**hprT Hypoxanthine-guanine phosphoribosyltransferase, Bacillus subtilis**

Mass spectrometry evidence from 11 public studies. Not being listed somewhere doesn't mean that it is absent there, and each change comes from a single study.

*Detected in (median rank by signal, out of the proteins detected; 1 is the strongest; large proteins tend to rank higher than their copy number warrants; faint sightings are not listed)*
* spores and germinating cells [#95 of 1500 (1 study)]
* cultured cells [#180 of 1700 (6 studies, 100 to 290)]
* spores [#220 of 1300 (1 study)]
* pellicle biofilm [#440 of 2500 (1 study)]

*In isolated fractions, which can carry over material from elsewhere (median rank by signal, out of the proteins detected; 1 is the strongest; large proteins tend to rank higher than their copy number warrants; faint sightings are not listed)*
* cultured cells, soluble fraction [#44 of 1700 (1 study)]
* cultured cells, cytosol [#160 of 930 (2 studies, 100 to 220)]